Title: At1g63830 – PLAC8 family protein, Arabidopsis thaliana

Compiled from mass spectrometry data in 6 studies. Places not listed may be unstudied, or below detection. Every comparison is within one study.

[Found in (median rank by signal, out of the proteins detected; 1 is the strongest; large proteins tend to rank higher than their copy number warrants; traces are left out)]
• seed; no. 1900 of 7800 (1 study)
• root; no. 2600 of 7100 (2 studies, 2500 to 2600)
• whole plant; no. 2500 of 4600 (3 studies, 1900 to 4500)